== Protein content of the human MKN gastric cancer cell line [1-278 of 2224] ==

MKN is a human gastric adenocarcinoma cell line. It served as an unmodified parental line in a study of how the scaffold protein IQGAP1, which regulates alternative splicing, influences mitochondrial respiratory complex I. This page describes its whole-cell proteome in culture.

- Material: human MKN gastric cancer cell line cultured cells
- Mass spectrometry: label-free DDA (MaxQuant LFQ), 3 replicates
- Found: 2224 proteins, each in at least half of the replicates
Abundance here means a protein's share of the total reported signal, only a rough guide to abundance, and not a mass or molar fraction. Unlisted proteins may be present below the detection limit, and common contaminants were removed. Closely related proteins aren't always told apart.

1. KRT8 | 3.9%
2. H4C1 | 3.4%
3. GAPDH | 3%
4. ACTG1 | 2.8%
5. PKM | 2.3%
6. KRT18 | 2%
7. ENO1 | 1.9%
8. PPIA | 1.9%
9. TUBB4B | 1.6%
10. HSPA8 | 1.4%
11. ANXA2/ANXA2P2 | 1.3%
12. ALDOA | 1%
13. HSP90AA1 | 1%
14. TPI1 | 1%
15. H2BC13/H2BC14/H2BC15/… | 0.97%
16. EEF2 | 0.87%
17. PGK1 | 0.81%
18. HSP90AB1 | 0.78%
19. FASN | 0.75%
20. FLNB | 0.71%
21. HSPD1 | 0.67%
22. PDIA3 | 0.6%
23. LDHA | 0.58%
24. HSPA5 | 0.53%
25. CSTB | 0.53%
26. MDH2 | 0.52%
27. TKT | 0.51%
28. MYH9 | 0.51%
29. PPIB | 0.49%
30. YWHAE | 0.49%
31. HNRNPA2B1 | 0.47%
32. PLEC | 0.47%
33. LDHB | 0.46%
34. PRDX1 | 0.46%
35. CFL1 | 0.45%
36. AGR2 | 0.44%
37. RPS27A/UBC | 0.43%
38. GPI | 0.43%
39. ACTN4 | 0.43%
40. H1-4 | 0.41%
41. CLTC | 0.4%
42. ACTC1/ACTG2/ACTA1/… | 0.39%
43. HYOU1 | 0.39%
44. ATP5F1B | 0.39%
45. GSTP1 | 0.38%
46. HSP90B1 | 0.38%
47. TUBB | 0.36%
48. YWHAZ | 0.36%
49. LMNA | 0.36%
50. PFN1 | 0.35%
51. HNRNPK | 0.33%
52. NPM1 | 0.33%
53. CAND1 | 0.31%
54. RPL4 | 0.3%
55. AHNAK | 0.29%
56. EIF4A1 | 0.29%
57. CCT2 | 0.28%
58. HMGB1 | 0.28%
59. ANXA1 | 0.28%
60. CCT4 | 0.27%
61. VDAC1 | 0.27%
62. HSPA9 | 0.26%
63. P4HB | 0.26%
64. NME2/NME2P1 | 0.26%
65. PA2G4 | 0.25%
66. SPTAN1 | 0.24%
67. ANXA5 | 0.23%
68. PTBP1 | 0.23%
69. ATP5F1A | 0.23%
70. NCL | 0.22%
71. KRT7 | 0.22%
72. PYGB | 0.22%
73. RPS3A | 0.22%
74. RPS3 | 0.22%
75. HSPA1B/HSPA1A | 0.22%
76. CCT8 | 0.21%
77. EEF1G | 0.21%
78. PRDX2 | 0.21%
79. RPN1 | 0.2%
80. HNRNPU | 0.2%
81. IPO5 | 0.2%
82. CLIC1 | 0.2%
83. VCP | 0.2%
84. HNRNPM | 0.19%
85. SLC25A6 | 0.19%
86. SPTBN1 | 0.19%
87. UGDH | 0.19%
88. CCT5 | 0.19%
89. RACK1 | 0.19%
90. CANX | 0.19%
91. RPSA | 0.19%
92. SERPINH1 | 0.18%
93. S100A4 | 0.18%
94. AKR1C3 | 0.17%
95. IQGAP1 | 0.17%
96. CCT3 | 0.17%
97. MYOF | 0.17%
98. AHCY | 0.16%
99. RPS13 | 0.16%
100. MATR3 | 0.16%
101. EEF1D | 0.16%
102. STIP1 | 0.16%
103. PPA1 | 0.16%
104. RPLP0/RPLP0P6 | 0.15%
105. PGAM1 | 0.15%
106. EIF5A/EIF5AL1/EIF5A2 | 0.15%
107. CCT7 | 0.15%
108. DHX9 | 0.15%
109. RPL5 | 0.15%
110. XRCC5 | 0.15%
111. PDIA6 | 0.15%
112. TPM3 | 0.15%
113. PRKDC | 0.14%
114. HNRNPA1/HNRNPA1L2/HNRNPA1L3 | 0.14%
115. SERPINB5 | 0.14%
116. RPS7 | 0.14%
117. DYNC1H1 | 0.14%
118. PABPC1 | 0.14%
119. DDX39B | 0.14%
120. CTNNA1 | 0.14%
121. MYO6 | 0.13%
122. CSE1L | 0.13%
123. VCL | 0.13%
124. YWHAB | 0.13%
125. PHB2 | 0.13%
126. CALR | 0.13%
127. LRPPRC | 0.13%
128. LGALS4 | 0.13%
129. GART | 0.13%
130. RPL10A | 0.13%
131. DDX5 | 0.13%
132. CCT6A | 0.12%
133. TUFM | 0.12%
134. GANAB | 0.12%
135. FLNA | 0.12%
136. PEBP1 | 0.12%
137. HSPE1 | 0.12%
138. GARS1 | 0.12%
139. SERPINB1 | 0.12%
140. HNRNPL | 0.12%
141. ATP1A1 | 0.12%
142. EPB41L2 | 0.12%
143. RPL7A | 0.12%
144. RPS8 | 0.12%
145. VIL1 | 0.12%
146. C1QBP | 0.12%
147. PDIA4 | 0.12%
148. HSPA4 | 0.11%
149. RPL12 | 0.11%
150. RPS2 | 0.11%
151. GOT2 | 0.11%
152. RPL23 | 0.11%
153. DDX21 | 0.11%
154. YBX1 | 0.11%
155. ETFA | 0.11%
156. ANXA10 | 0.11%
157. RPL18 | 0.11%
158. TCP1 | 0.11%
159. RPS14 | 0.11%
160. SYNCRIP | 0.11%
161. GDI2 | 0.11%
162. XRCC6 | 0.11%
163. RPL3 | 0.1%
164. RPS16 | 0.1%
165. RPS17 | 0.1%
166. DSP | 0.1%
167. S100A10 | 0.1%
168. JUP | 0.1%
169. ACLY | 0.1%
170. HSPH1 | 0.1%
171. PARK7 | 0.1%
172. PHGDH | 0.1%
173. PHB1 | 0.1%
174. RPN2 | 0.1%
175. ILF3 | 0.1%
176. EZR | 0.098%
177. ANP32A | 0.098%
178. COPB1 | 0.098%
179. HNRNPC | 0.097%
180. GCN1 | 0.097%
181. KPNB1 | 0.097%
182. H1-5 | 0.097%
183. LMNB1 | 0.097%
184. ILF2 | 0.097%
185. MVP | 0.096%
186. RPL9 | 0.096%
187. PCBP1 | 0.095%
188. RAN | 0.095%
189. RPS20 | 0.095%
190. EEF1B2 | 0.095%
191. TRIM28 | 0.094%
192. RPLP2 | 0.092%
193. RPL27 | 0.09%
194. HMGA1 | 0.09%
195. ALDH1A1 | 0.09%
196. RPS9 | 0.088%
197. ARHGDIA | 0.088%
198. RPS18 | 0.087%
199. RPS4X | 0.087%
200. RPL17 | 0.087%
201. AARS1 | 0.086%
202. RPL6 | 0.086%
203. COPA | 0.085%
204. ANXA4 | 0.084%
205. EIF2S3/EIF2S3B | 0.084%
206. MTHFD1 | 0.083%
207. RARS1 | 0.082%
208. ACTN1 | 0.081%
209. TARS1 | 0.081%
210. VDAC2 | 0.081%
211. EPRS1 | 0.081%
212. RPL7 | 0.08%
213. TXN | 0.078%
214. TUBB8 | 0.078%
215. YWHAQ | 0.078%
216. LRRC59 | 0.077%
217. SFPQ | 0.077%
218. MDH1 | 0.076%
219. MYL6 | 0.076%
220. CAPZA2 | 0.075%
221. NONO | 0.074%
222. RPL11 | 0.074%
223. RPL22 | 0.074%
224. RPS12 | 0.074%
225. PCNA | 0.074%
226. RPL13A/RPL13AP3 | 0.074%
227. MARS1 | 0.074%
228. CAP1 | 0.074%
229. IMPDH2 | 0.073%
230. SHMT2 | 0.073%
231. CKMT1A | 0.073%
232. TLN1 | 0.073%
233. HNRNPH1 | 0.072%
234. PTMA | 0.072%
235. HADH | 0.071%
236. CS | 0.071%
237. HSD17B4 | 0.071%
238. PGD | 0.071%
239. RPS5 | 0.071%
240. ALDH18A1 | 0.07%
241. CACYBP | 0.07%
242. COPG1 | 0.069%
243. ASNS | 0.069%
244. PSMA5 | 0.069%
245. HSD17B10 | 0.069%
246. RPL14 | 0.069%
247. SNRPD1 | 0.069%
248. HNRNPR | 0.069%
249. ATIC | 0.069%
250. MACROH2A1 | 0.068%
251. PPP2R1A | 0.068%
252. PPP1CA | 0.066%
253. TMSB4X | 0.066%
254. RPL21 | 0.066%
255. PAICS | 0.066%
256. PTGES3 | 0.066%
257. HSD17B12 | 0.066%
258. RUVBL1 | 0.066%
259. LCP1 | 0.066%
260. FSCN1 | 0.066%
261. PRPF8 | 0.065%
262. DDX3X | 0.065%
263. FKBP4 | 0.065%
264. IDH1 | 0.065%
265. ATP2A2 | 0.065%
266. SNRNP200 | 0.064%
267. CAPG | 0.064%
268. WARS1 | 0.064%
269. RPL23A | 0.064%
270. NQO1 | 0.063%
271. RPS6 | 0.063%
272. TLE3 | 0.062%
273. RPL8 | 0.062%
274. RAP1B/RAP1BL | 0.062%
275. NPEPPS | 0.061%
276. TAGLN2 | 0.061%
277. WDR1 | 0.061%
278. PRDX6 | 0.061%

Keratins 8 and 18, the intermediate filaments of simple glandular epithelia, rank near the top together with histones, glycolytic enzymes and chaperones. Anterior gradient protein 2, an endoplasmic reticulum protein of mucus-secreting gastrointestinal cells, and fatty acid synthase are also prominent.